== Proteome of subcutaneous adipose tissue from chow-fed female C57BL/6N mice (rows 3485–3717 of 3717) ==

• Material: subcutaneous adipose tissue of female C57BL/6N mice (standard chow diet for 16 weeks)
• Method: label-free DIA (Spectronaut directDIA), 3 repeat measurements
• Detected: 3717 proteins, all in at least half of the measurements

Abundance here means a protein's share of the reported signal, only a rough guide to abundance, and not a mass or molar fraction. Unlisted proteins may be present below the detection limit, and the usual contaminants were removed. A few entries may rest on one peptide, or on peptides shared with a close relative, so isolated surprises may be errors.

3485. Drg2, Developmentally-regulated GTP-binding protein 2 [6.1 ppm, found in 2 of 3]
3486. Negr1, Neuronal growth regulator 1 [6.1 ppm, found in 2 of 3]
3487. Zng1, Zinc-regulated GTPase metalloprotein activator 1 [6 ppm, found in 2 of 3]
3488. Ube2g1, Ubiquitin-conjugating enzyme E2 G1 [6 ppm]
3489. Pbxip1, Pre-B-cell leukemia transcription factor-interacting protein 1 [6 ppm]
3490. Top2b, DNA topoisomerase 2-beta [6 ppm, found in 2 of 3]
3491. Mfsd8, Major facilitator superfamily domain-containing protein 8 [6 ppm, found in 2 of 3]
3492. Mta1, Metastasis-associated protein MTA1 [5.9 ppm, found in 2 of 3]
3493. Gab1, GRB2-associated-binding protein 1 [5.9 ppm, found in 2 of 3]
3494. Rraga, Ras-related GTP-binding protein A [5.9 ppm, found in 2 of 3]
3495. Pde6d, Retinal rod rhodopsin-sensitive cGMP 3',5'-cyclic phosphodiesterase subunit delta [5.8 ppm, found in 2 of 3]
3496. Gpn1, GPN-loop GTPase 1 [5.8 ppm, found in 2 of 3]
3497. Marf1, Meiosis regulator and mRNA stability factor 1 [5.7 ppm, found in 2 of 3]
3498. Fkbp7, Peptidyl-prolyl cis-trans isomerase FKBP7 [5.7 ppm, found in 2 of 3]
3499. Gtpbp1, GTP-binding protein 1 [5.7 ppm, found in 2 of 3]
3500. Lmf1, Lipase maturation factor 1 [5.7 ppm, found in 2 of 3]
3501. Fam91a1, Protein FAM91A1 [5.7 ppm]
3502. Kif13a, Kinesin-like protein KIF13A [5.7 ppm]
3503. Ogfr, Opioid growth factor receptor [5.7 ppm, found in 2 of 3]
3504. Filip1l, Filamin A-interacting protein 1-like [5.7 ppm]
3505. Ufl1, E3 UFM1-protein ligase 1 [5.7 ppm, found in 2 of 3]
3506. Pcm1, Pericentriolar material 1 protein [5.7 ppm, found in 2 of 3]
3507. Prkacb, cAMP-dependent protein kinase catalytic subunit beta [5.7 ppm, found in 2 of 3]
3508. Sf3a2, Splicing factor 3A subunit 2 [5.7 ppm]
3509. Pde11a, Dual 3',5'-cyclic-AMP and -GMP phosphodiesterase 11A [5.7 ppm, found in 2 of 3]
3510. Sfr1, Swi5-dependent recombination DNA repair protein 1 homolog [5.6 ppm]
3511. Ostc, Oligosaccharyltransferase complex subunit OSTC [5.6 ppm, found in 2 of 3]
3512. Impdh1, Inosine-5'-monophosphate dehydrogenase 1 [5.6 ppm, found in 2 of 3]
3513. Mtmr9, Myotubularin-related protein 9 [5.5 ppm, found in 2 of 3]
3514. Prkag1, 5'-AMP-activated protein kinase subunit gamma-1 [5.5 ppm, found in 2 of 3]
3515. Nos3, Nitric oxide synthase 3 [5.5 ppm, found in 2 of 3]
3516. Gak, Cyclin-G-associated kinase [5.5 ppm, found in 2 of 3]
3517. Sec14l2, SEC14-like protein 2 [5.5 ppm, found in 2 of 3]
3518. Clec4g, C-type lectin domain family 4 member G [5.5 ppm]
3519. Srprb, Signal recognition particle receptor subunit beta [5.5 ppm, found in 2 of 3]
3520. Tspo, Translocator protein [5.4 ppm]
3521. Huwe1, E3 ubiquitin-protein ligase HUWE1 [5.4 ppm, found in 2 of 3]
3522. Snap23, Synaptosomal-associated protein 23 [5.4 ppm]
3523. Cd82, CD82 antigen [5.4 ppm]
3524. Dusp28, Dual specificity phosphatase 28 [5.4 ppm, found in 2 of 3]
3525. Ranbp2, E3 SUMO-protein ligase RanBP2 [5.4 ppm]
3526. Atxn3, Ataxin-3 [5.3 ppm]
3527. Sh3bgrl2, SH3 domain-binding glutamic acid-rich-like protein 2 [5.3 ppm, found in 2 of 3]
3528. Clec2d, C-type lectin domain family 2 member D [5.3 ppm]
3529. Apoo, MICOS complex subunit Mic26 [5.3 ppm, found in 2 of 3]
3530. Mlst8, Target of rapamycin complex subunit LST8 [5.3 ppm]
3531. Nqo1, NAD(P)H dehydrogenase [quinone] 1 [5.3 ppm, found in 2 of 3]
3532. Apcs, Serum amyloid P-component [5.3 ppm, found in 2 of 3]
3533. Dst, Dystonin [5.2 ppm]
3534. Ap3d1, AP-3 complex subunit delta-1 [5.2 ppm, found in 2 of 3]
3535. Akt1s1, Proline-rich AKT1 substrate 1 [5.2 ppm, found in 2 of 3]
3536. Ces2a, Pyrethroid hydrolase Ces2a [5.2 ppm, found in 2 of 3]
3537. Myh14, Myosin-14 [5.2 ppm]
3538. Araf, Serine/threonine-protein kinase A-Raf [5.2 ppm, found in 2 of 3]
3539. Gstt3, Glutathione S-transferase theta-3 [5.2 ppm, found in 2 of 3]
3540. Nfkb2, Nuclear factor NF-kappa-B p100 subunit [5.2 ppm, found in 2 of 3]
3541. Dmgdh, Dimethylglycine dehydrogenase, mitochondrial [5.1 ppm, found in 2 of 3]
3542. Col12a1, Collagen alpha-1(XII) chain [5.1 ppm, found in 2 of 3]
3543. Bud31, Protein BUD31 homolog [5.1 ppm]
3544. Igkv9-120, Immunoglobulin kappa chain variable 9-120 [5.1 ppm]
3545. Cacna2d1, Voltage-dependent calcium channel subunit alpha-2/delta-1 [5.1 ppm]
3546. Sf3b5, Splicing factor 3B subunit 5 [5.1 ppm, found in 2 of 3]
3547. Tmem175, Endosomal/lysosomal proton channel TMEM175 [5.1 ppm, found in 2 of 3]
3548. Nudt18, 8-oxo-dGDP phosphatase NUDT18 [5 ppm, found in 2 of 3]
3549. Ehmt1, Histone-lysine N-methyltransferase EHMT1 [5 ppm]
3550. Nubp1, Cytosolic Fe-S cluster assembly factor NUBP1 [5 ppm, found in 2 of 3]
3551. Fap, Prolyl endopeptidase FAP [5 ppm, found in 2 of 3]
3552. Fbxo4, F-box only protein 4 [5 ppm, found in 2 of 3]
3553. Smcr8, Guanine nucleotide exchange protein SMCR8 [5 ppm]
3554. Lzic, Protein LZIC [4.9 ppm, found in 2 of 3]
3555. Retreg3, Reticulophagy regulator 3 [4.9 ppm, found in 2 of 3]
3556. Sestd1, SEC14 domain and spectrin repeat-containing protein 1 [4.9 ppm, found in 2 of 3]
3557. Exosc1, Exosome complex component CSL4 [4.9 ppm]
3558. Rab3a, Ras-related protein Rab-3A [4.9 ppm, found in 2 of 3]
3559. Trex1, Three-prime repair exonuclease 1 [4.9 ppm]
3560. Tmed8, Protein TMED8 [4.8 ppm, found in 2 of 3]
3561. Fundc2, FUN14 domain-containing protein 2 [4.8 ppm, found in 2 of 3]
3562. Pde8a, High affinity cAMP-specific and IBMX-insensitive 3',5'-cyclic phosphodiesterase 8A [4.8 ppm, found in 2 of 3]
3563. Zranb2, Zinc finger Ran-binding domain-containing protein 2 [4.8 ppm, found in 2 of 3]
3564. Myh8, Myosin-8 [4.8 ppm, found in 2 of 3]
3565. Dpys, Dihydropyrimidinase [4.8 ppm]
3566. Impact, Protein IMPACT [4.8 ppm, found in 2 of 3]
3567. Slc4a7, Sodium bicarbonate cotransporter 3 [4.8 ppm, found in 2 of 3]
3568. Snx15, Sorting nexin-15 [4.8 ppm, found in 2 of 3]
3569. Sft2d2, Vesicle transport protein SFT2B [4.8 ppm]
3570. Cog2, Conserved oligomeric Golgi complex subunit 2 [4.8 ppm, found in 2 of 3]
3571. Akap8l, A-kinase anchor protein 8-like [4.7 ppm]
3572. Ctrb1, Chymotrypsinogen B [4.7 ppm, found in 2 of 3]
3573. Parvb, Beta-parvin [4.7 ppm]
3574. Epb41l3, Band 4.1-like protein 3 [4.7 ppm]
3575. Rassf2, Ras association domain-containing protein 2 [4.7 ppm]
3576. Tab1, TGF-beta-activated kinase 1 and MAP3K7-binding protein 1 [4.7 ppm, found in 2 of 3]
3577. Sorcs2, VPS10 domain-containing receptor SorCS2 [4.6 ppm, found in 2 of 3]
3578. Bad, Bcl2-associated agonist of cell death [4.6 ppm, found in 2 of 3]
3579. Fry, Protein furry homolog [4.6 ppm, found in 2 of 3]
3580. Tnrc6b, Trinucleotide repeat-containing gene 6B protein [4.6 ppm]
3581. Synpo, Synaptopodin [4.6 ppm, found in 2 of 3]
3582. Ubac1, Ubiquitin-associated domain-containing protein 1 [4.6 ppm, found in 2 of 3]
3583. Pdha2, Pyruvate dehydrogenase E1 component subunit alpha, testis-specific form, mitochondrial [4.6 ppm]
3584. Pdp1, [Pyruvate dehydrogenase [acetyl-transferring]]-phosphatase 1, mitochondrial [4.5 ppm, found in 2 of 3]
3585. Trappc4, Trafficking protein particle complex subunit 4 [4.5 ppm, found in 2 of 3]
3586. Mid1ip1, Mid1-interacting protein 1 [4.5 ppm]
3587. Ptk2, Focal adhesion kinase 1 [4.5 ppm, found in 2 of 3]
3588. Dkk2, Dickkopf-related protein 2 [4.5 ppm, found in 2 of 3]
3589. Zhx3, Zinc fingers and homeoboxes protein 3 [4.5 ppm, found in 2 of 3]
3590. Ube2r2, Ubiquitin-conjugating enzyme E2 R2 [4.5 ppm, found in 2 of 3]
3591. Dus3l, tRNA-dihydrouridine(47) synthase [NAD(P)(+)]-like [4.5 ppm]
3592. Acp5, Tartrate-resistant acid phosphatase type 5 [4.5 ppm, found in 2 of 3]
3593. Prkab2, 5'-AMP-activated protein kinase subunit beta-2 [4.4 ppm, found in 2 of 3]
3594. Ephb4, Ephrin type-B receptor 4 [4.4 ppm, found in 2 of 3]
3595. Adgrl2, Adhesion G protein-coupled receptor L2 [4.4 ppm, found in 2 of 3]
3596. Cyb5r1, NADH-cytochrome b5 reductase 1 [4.4 ppm, found in 2 of 3]
3597. Gprin3, G protein-regulated inducer of neurite outgrowth 3 [4.4 ppm, found in 2 of 3]
3598. Ddc, Aromatic-L-amino-acid decarboxylase [4.4 ppm, found in 2 of 3]
3599. Vps26c, Vacuolar protein sorting-associated protein 26C [4.4 ppm, found in 2 of 3]
3600. Tab3, TGF-beta-activated kinase 1 and MAP3K7-binding protein 3 [4.4 ppm, found in 2 of 3]
3601. Cul4b, Cullin-4B [4.4 ppm, found in 2 of 3]
3602. Wdr45, WD repeat domain phosphoinositide-interacting protein 4 [4.4 ppm]
3603. Ncam1, Neural cell adhesion molecule 1 [4.3 ppm]
3604. Lamc2, Laminin subunit gamma-2 [4.3 ppm]
3605. Gmppa, Mannose-1-phosphate guanylyltransferase regulatory subunit alpha [4.3 ppm]
3606. Tmod4, Tropomodulin-4 [4.3 ppm, found in 2 of 3]
3607. Stam2, Signal transducing adapter molecule 2 [4.3 ppm, found in 2 of 3]
3608. Faim, Fas apoptotic inhibitory molecule 1 [4.2 ppm, found in 2 of 3]
3609. Snrpd1, Small nuclear ribonucleoprotein Sm D1 [4.2 ppm, found in 2 of 3]
3610. Afap1, Actin filament-associated protein 1 [4.2 ppm]
3611. Stac3, SH3 and cysteine-rich domain-containing protein 3 [4.1 ppm, found in 2 of 3]
3612. Rnf207, RING finger protein 207 [4.1 ppm, found in 2 of 3]
3613. Tbl2, Transducin beta-like protein 2 [4.1 ppm, found in 2 of 3]
3614. Poglut3, Protein O-glucosyltransferase 3 [4.1 ppm, found in 2 of 3]
3615. Ndufa11, NADH dehydrogenase [ubiquinone] 1 alpha subcomplex subunit 11 [4.1 ppm, found in 2 of 3]
3616. Col6a6, Collagen alpha-6(VI) chain [4.1 ppm, found in 2 of 3]
3617. Tspan14, Tetraspanin-14 [4.1 ppm, found in 2 of 3]
3618. Dnajc5, DnaJ homolog subfamily C member 5 [4 ppm, found in 2 of 3]
3619. Fto, Alpha-ketoglutarate-dependent dioxygenase FTO [4 ppm, found in 2 of 3]
3620. Ap1s1, AP-1 complex subunit sigma-1A [4 ppm]
3621. Ushbp1, Harmonin-binding protein USHBP1 [4 ppm, found in 2 of 3]
3622. Parp1, Poly [ADP-ribose] polymerase 1 [4 ppm, found in 2 of 3]
3623. Ddx21, Nucleolar RNA helicase 2 [3.9 ppm, found in 2 of 3]
3624. Ormdl3, ORM1-like protein 3 [3.9 ppm]
3625. Pkn2, Serine/threonine-protein kinase N2 [3.9 ppm, found in 2 of 3]
3626. Cars1, Cysteine--tRNA ligase, cytoplasmic [3.9 ppm, found in 2 of 3]
3627. Gorasp1, Golgi reassembly-stacking protein 1 [3.9 ppm, found in 2 of 3]
3628. Pwp1, Periodic tryptophan protein 1 homolog [3.9 ppm, found in 2 of 3]
3629. Cyp2d11, Cytochrome P450 2D11 [3.8 ppm, found in 2 of 3]
3630. Fyco1, FYVE and coiled-coil domain-containing protein 1 [3.8 ppm, found in 2 of 3]
3631. Txnl4a, Thioredoxin-like protein 4A [3.8 ppm, found in 2 of 3]
3632. Ctps1, CTP synthase 1 [3.8 ppm, found in 2 of 3]
3633. Nelfb, Negative elongation factor B [3.7 ppm, found in 2 of 3]
3634. Osbpl8, Oxysterol-binding protein-related protein 8 [3.7 ppm, found in 2 of 3]
3635. Agap3, Arf-GAP with GTPase, ANK repeat and PH domain-containing protein 3 [3.6 ppm]
3636. Pak1ip1, p21-activated protein kinase-interacting protein 1 [3.6 ppm, found in 2 of 3]
3637. Exoc6b, Exocyst complex component 6B [3.6 ppm, found in 2 of 3]
3638. Kif3a, Kinesin-like protein KIF3A [3.6 ppm, found in 2 of 3]
3639. Elp5, Elongator complex protein 5 [3.6 ppm, found in 2 of 3]
3640. Nme3, Nucleoside diphosphate kinase 3 [3.5 ppm, found in 2 of 3]
3641. Zfp36l2, mRNA decay activator protein ZFP36L2 [3.5 ppm, found in 2 of 3]
3642. Rnf31, E3 ubiquitin-protein ligase RNF31 [3.5 ppm, found in 2 of 3]
3643. Fbxo2, F-box only protein 2 [3.5 ppm, found in 2 of 3]
3644. Lacc1, Purine nucleoside phosphorylase LACC1 [3.5 ppm, found in 2 of 3]
3645. Nhlrc3, NHL repeat-containing protein 3 [3.5 ppm, found in 2 of 3]
3646. Ifit3, Interferon-induced protein with tetratricopeptide repeats 3 [3.4 ppm, found in 2 of 3]
3647. Fyttd1, UAP56-interacting factor [3.4 ppm, found in 2 of 3]
3648. Kdsr, 3-ketodihydrosphingosine reductase [3.4 ppm, found in 2 of 3]
3649. Cggbp1, CGG triplet repeat-binding protein 1 [3.4 ppm, found in 2 of 3]
3650. Znf326, DBIRD complex subunit ZNF326 [3.4 ppm, found in 2 of 3]
3651. Cyp4v2, Cytochrome P450 4V2 [3.3 ppm, found in 2 of 3]
3652. Ttc4, Tetratricopeptide repeat protein 4 [3.3 ppm, found in 2 of 3]
3653. Rhot2, Mitochondrial Rho GTPase 2 [3.3 ppm, found in 2 of 3]
3654. Ppp2r5b, Serine/threonine-protein phosphatase 2A 56 kDa regulatory subunit beta isoform [3.3 ppm, found in 2 of 3]
3655. Ube4b, Ubiquitin conjugation factor E4 B [3.2 ppm, found in 2 of 3]
3656. Dnajc11, DnaJ homolog subfamily C member 11 [3.2 ppm, found in 2 of 3]
3657. Glyr1, Cytokine-like nuclear factor N-PAC [3.1 ppm, found in 2 of 3]
3658. Arhgap18, Rho GTPase-activating protein 18 [3.1 ppm, found in 2 of 3]
3659. Lypd3, Ly6/PLAUR domain-containing protein 3 [3.1 ppm]
3660. Wasl, Actin nucleation-promoting factor WASL [3.1 ppm, found in 2 of 3]
3661. Rnf213, E3 ubiquitin-protein ligase RNF213 [3 ppm]
3662. Synj2bp, Synaptojanin-2-binding protein [3 ppm]
3663. Optn, Optineurin [3 ppm, found in 2 of 3]
3664. Rpl3l, Large ribosomal subunit protein uL3-like [2.9 ppm, found in 2 of 3]
3665. Mlkl, Mixed lineage kinase domain-like protein [2.9 ppm, found in 2 of 3]
3666. Ttc33, Tetratricopeptide repeat protein 33 [2.9 ppm]
3667. Gnptg, N-acetylglucosamine-1-phosphotransferase subunit gamma [2.9 ppm, found in 2 of 3]
3668. Taok2, Serine/threonine-protein kinase TAO2 [2.9 ppm, found in 2 of 3]
3669. Vps37b, Vacuolar protein sorting-associated protein 37B [2.9 ppm, found in 2 of 3]
3670. Pdgfrb, Platelet-derived growth factor receptor beta [2.9 ppm, found in 2 of 3]
3671. Arr3, Arrestin-C [2.9 ppm, found in 2 of 3]
3672. Sms, Spermine synthase [2.8 ppm, found in 2 of 3]
3673. Mpp7, MAGUK p55 subfamily member 7 [2.8 ppm]
3674. Mtarc1, Mitochondrial amidoxime-reducing component 1 [2.7 ppm]
3675. Dvl3, Segment polarity protein dishevelled homolog DVL-3 [2.7 ppm, found in 2 of 3]
3676. Stn1, CST complex subunit STN1 [2.7 ppm, found in 2 of 3]
3677. Chtop, Chromatin target of PRMT1 protein [2.7 ppm]
3678. Lonp2, Lon protease homolog 2, peroxisomal [2.7 ppm, found in 2 of 3]
3679. Eefsec, Selenocysteine-specific elongation factor [2.7 ppm, found in 2 of 3]
3680. Nfia, Nuclear factor 1 A-type [2.6 ppm, found in 2 of 3]
3681. Prkcb, Protein kinase C beta type [2.6 ppm, found in 2 of 3]
3682. Tle5, TLE family member 5 [2.6 ppm, found in 2 of 3]
3683. Camlg, Guided entry of tail-anchored proteins factor CAMLG [2.5 ppm, found in 2 of 3]
3684. Wwc2, Protein WWC2 [2.5 ppm, found in 2 of 3]
3685. Tdrd3, Tudor domain-containing protein 3 [2.5 ppm, found in 2 of 3]
3686. Nmt2, Glycylpeptide N-tetradecanoyltransferase 2 [2.5 ppm]
3687. Mier1, Mesoderm induction early response protein 1 [2.5 ppm, found in 2 of 3]
3688. Lhfpl2, LHFPL tetraspan subfamily member 2 protein [2.5 ppm, found in 2 of 3]
3689. Flii, Protein flightless-1 homolog [2.5 ppm, found in 2 of 3]
3690. Wdr48, WD repeat-containing protein 48 [2.5 ppm, found in 2 of 3]
3691. Keap1, Kelch-like ECH-associated protein 1 [2.4 ppm, found in 2 of 3]
3692. Cyp20a1, Cytochrome P450 20A1 [2.4 ppm, found in 2 of 3]
3693. Vti1a, Vesicle transport through interaction with t-SNAREs homolog 1A [2.4 ppm, found in 2 of 3]
3694. Gys2, Glycogen [starch] synthase, liver [2.3 ppm, found in 2 of 3]
3695. Nsun6, tRNA (cytosine(72)-C(5))-methyltransferase NSUN6 [2.1 ppm, found in 2 of 3]
3696. Cmc1, COX assembly mitochondrial protein homolog [2.1 ppm, found in 2 of 3]
3697. Nup107, Nuclear pore complex protein Nup107 [2 ppm, found in 2 of 3]
3698. Cgn, Cingulin [2 ppm]
3699. Sh2d4a, SH2 domain-containing protein 4A [2 ppm, found in 2 of 3]
3700. Dnttip2, Deoxynucleotidyltransferase terminal-interacting protein 2 [1.9 ppm]
3701. Vasn, Vasorin [1.9 ppm, found in 2 of 3]
3702. Apbb1ip, Amyloid beta A4 precursor protein-binding family B member 1-interacting protein [1.9 ppm, found in 2 of 3]
3703. Mical3, [F-actin]-monooxygenase MICAL3 [1.9 ppm, found in 2 of 3]
3704. Hip1r, Huntingtin-interacting protein 1-related protein [1.8 ppm, found in 2 of 3]
3705. Bag2, BAG family molecular chaperone regulator 2 [1.8 ppm, found in 2 of 3]
3706. Wdr13, WD repeat-containing protein 13 [1.7 ppm, found in 2 of 3]
3707. Begain, Brain-enriched guanylate kinase-associated protein [1.7 ppm, found in 2 of 3]
3708. Adcy5, Adenylate cyclase type 5 [1.6 ppm, found in 2 of 3]
3709. Adnp, Activity-dependent neuroprotector homeobox protein [1.6 ppm, found in 2 of 3]
3710. Ccdc85c, Coiled-coil domain-containing protein 85C [1.5 ppm, found in 2 of 3]
3711. Naa50, N-alpha-acetyltransferase 50 [1.3 ppm, found in 2 of 3]
3712. Selenow, Selenoprotein W [1.1 ppm, found in 2 of 3]
3713. Med1, Mediator of RNA polymerase II transcription subunit 1 [0.83 ppm, found in 2 of 3]
3714. Thbs3, Thrombospondin-3 [0.77 ppm]
3715. Nhej1, Non-homologous end-joining factor 1 [0.7 ppm, found in 2 of 3]
3716. Mrpl53, Large ribosomal subunit protein mL53 [0.7 ppm, found in 2 of 3]
3717. Gtf2e2, General transcription factor IIE subunit 2 [0.62 ppm, found in 2 of 3]